# Rattus norvegicus Csrp3 Cysteine and glycine-rich protein 3

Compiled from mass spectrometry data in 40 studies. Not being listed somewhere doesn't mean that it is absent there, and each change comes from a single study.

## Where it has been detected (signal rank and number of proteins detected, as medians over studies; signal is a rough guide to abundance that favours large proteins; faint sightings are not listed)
• right atrium: rank 100 of 5700 (1 study)
• left atrium: rank 130 of 5600 (1 study)
• cardiomyocytes: rank 120 of 3500 (4 studies, 59 to 220)
• right ventricle: rank 120 of 3200 (2 studies, 64 to 170)
• heart left ventricle: rank 130 of 3000 (6 studies, 42 to 430)
• left ventricle: rank 190 of 5400 (1 study)
• heart: rank 180 of 2100 (14 studies, middle half 120 to 220)
• heart ventricle: rank 190 of 2100 (1 study)
• primitive heart tube: rank 480 of 7100 (1 study)
• atrial cardiomyocytes: rank 490 of 4400 (1 study)
• cardiomyocyte-neuron co-culture: rank 390 of 2500 (1 study)
• plantaris muscle: rank 300 of 1100 (1 study)
• skeletal muscle: rank 470 of 2600 (2 studies, 390 to 550)
• muscle: rank 630 of 1400 (1 study)
• lung: rank 1700 of 7600 (2 studies, 1200 to 2200)
• cardiac fibroblasts: rank 1500 of 2800 (1 study)

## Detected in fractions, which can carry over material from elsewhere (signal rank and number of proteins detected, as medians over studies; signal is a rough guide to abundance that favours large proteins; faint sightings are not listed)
• right ventricle, mitochondria: rank 280 of 2500 (1 study)

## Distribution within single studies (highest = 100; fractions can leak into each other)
• heart 100, skeletal muscle 11
• skeletal muscle 100, lung 16

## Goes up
• heart tissue of rats | myocardial infarction vs sham operation, 15 days after operation | 1.9x (n=3)
• heart tissue of rats | 15 days vs day of myocardial infarction, untreated | 3.1x (n=3)
• ventricular heart tissue of 3-week-old rats | Rbm20 knockout vs wild type | 1.8x (n=8)
• membrane-enriched fraction of rat L6 myoblast cell line differentiated into myotubes | 1 day of differentiation vs undifferentiated myoblasts | 1.7x (n=3)
• membrane-enriched fraction of rat L6 myoblast cell line differentiated into myotubes | 3 days of differentiation vs undifferentiated myoblasts | 2.9x (n=3)
• membrane-enriched fraction of rat L6 myoblast cell line differentiated into myotubes | 7-day myotubes vs undifferentiated myoblasts | 3.4x (n=3)

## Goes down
• lungs of neonatal rats | bronchopulmonary dysplasia model with vehicle vs sham | 1.9x (n=6)
• neonatal rat ventricular myocytes in culture | Tbx18 transduction vs GFP transduction | 1.5x (n=5)

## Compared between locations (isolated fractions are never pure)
• Rattus norvegicus | cardiac fibroblasts vs cardiomyocytes | 19x lower (n=3)
• femoral bone tissue of rats | defect callus with scaffold vs contralateral bone, diabetic rats, 21 days | 2.3x higher (n=4)
• Rattus norvegicus | lung vs kidney | quantified only in lung (n=4)
• Rattus norvegicus | skeletal muscle vs liver, both fresh frozen | 4.9x higher (n=4)
• Rattus norvegicus | skeletal muscle vs heart | 7.4x lower (n=8, technical repeats)
• Rattus norvegicus | leg muscle vs kidney | quantified only in leg muscle (n=4)
• Rattus norvegicus | testis vs liver, both fresh frozen | 3x higher (n=4)

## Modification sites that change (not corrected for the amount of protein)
• S81 phosphorylation (P50463): differentiated rat L6 myotubes | aripiprazole vs untreated | 2.5x lower (n=4)
• S95 phosphorylation (P50463): differentiated rat L6 myotubes | hyperosmotic stress vs untreated | 2x lower (n=3)